## Protein BTG1 (BTG1), Homo sapiens [P62324]

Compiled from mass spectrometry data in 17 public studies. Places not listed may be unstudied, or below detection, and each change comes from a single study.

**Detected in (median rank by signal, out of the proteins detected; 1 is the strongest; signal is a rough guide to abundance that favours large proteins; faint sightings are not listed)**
- OPM-2 cells	#4200 of 8100 (1 study)
- 22Rv1 cells	#4000 of 7300 (1 study)
- HEK293 cells	#5400 of 8700 (1 study)
- NCI-H660 cells	#5700 of 9500 (1 study)

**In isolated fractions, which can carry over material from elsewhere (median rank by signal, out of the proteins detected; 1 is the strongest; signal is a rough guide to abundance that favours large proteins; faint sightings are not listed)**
- P493-6 cells, membranes	#820 of 2700 (1 study)

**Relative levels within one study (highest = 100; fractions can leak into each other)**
- SUM149PT cells 100, T47D cells 88, HCC1143 cells 83, MCF7 cells 70, down to CAL-51 cells 38
- HCC1599 cells 100, SUM185PE cells 58, HCC1937 cells 51, MDA-MB-453 cells 47, down to HCC2157 cells 26
- MHH-CALL-2 cells 100, COG-LL-356h cells 74, DND-41 cells 71, TALL-104 cells 68, down to COG-LL-394h cells 11

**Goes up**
- elesclomol with CuCl2 vs vehicle (DMSO), in human HT-1080 fibrosarcoma cells: 2x (n=3)
- 8 uM Bortezomib (4 h) vs untreated, proliferative cells, in human IMR90 lung fibroblasts: 2.8x (n=4)
- 8 uM Bortezomib (4 h) vs untreated, senescent cells, in human IMR90 lung fibroblasts: quantified only in Senescent + Bortezomib (n=4)
- day 1 vs day 0 of neuronal differentiation, in H9 human embryonic stem cells differentiating into induced neurons by NGN2 induction: 1.6x (n=2)
- day 2 vs day 0 of neuronal differentiation, in H9 human embryonic stem cells differentiating into induced neurons by NGN2 induction: 1.4x (n=2)
- day 4 vs day 0 of neuronal differentiation, in H9 human embryonic stem cells differentiating into induced neurons by NGN2 induction: 1.4x (n=2)
- day 6 vs day 0 of neuronal differentiation, in H9 human embryonic stem cells differentiating into induced neurons by NGN2 induction: 1.6x (n=2); this study has 3 more such comparisons
- LPS (6 h) vs unstimulated, in human iPSC-derived macrophages (KOLF2 line) differentiated in culture: 7.9x (n=3)
- LPS (24 h) vs unstimulated, in human iPSC-derived macrophages (KOLF2 line) differentiated in culture: 12x (n=3)
- triciribine (24 h) vs DMSO (24 h), in human KASUMI-2 acute lymphoblastic leukemia cells: 1.5x (n=4)
- triciribine (6 h) vs DMSO (6 h), in human P12-ICHIKAWA T-cell acute lymphoblastic leukemia cells: 1.6x (n=4)
- triciribine (24 h) vs DMSO (24 h), in human P12-ICHIKAWA T-cell acute lymphoblastic leukemia cells: 1.6x (n=4)
- hypoxia vs normoxia, both at pH 6.4, in human SW1222 colorectal cancer cells: 2x (n=3)
- acidic pH 6.4 vs pH 7.4, both in hypoxia, in human SW1222 colorectal cancer cells: 1.8x (n=3)

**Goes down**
- ancestral SARS-CoV-2 (7 days) vs not infected, in human Calu-3 lung adenocarcinoma cells: 1.6x (n=3)
- alpha variant SARS-CoV-2 (7 days) vs not infected, in human Calu-3 lung adenocarcinoma cells: 1.7x (n=3)
- doxycycline-induced SPG7 E409Q vs uninduced (DMSO), in human HEK cells with inducible His-tagged SPG7: 1.5x (n=5)
- 10 nM R1881 vs ethanol vehicle, in human LNCaP cells grown in charcoal-stripped serum medium: 2.8x (n=3)
- PC3 prostate cancer cells vs benign RWPE-1 cells, both in MEM, in human PC3 prostate cancer cells vs human RWPE-1 benign prostate epithelial cells: quantified only in RWPE-1 MEM (n=3)

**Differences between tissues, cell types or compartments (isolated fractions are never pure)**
- nucleus vs cytosol, resting cells, in Homo sapiens CD4+ T cells: 2.7x lower (n=3)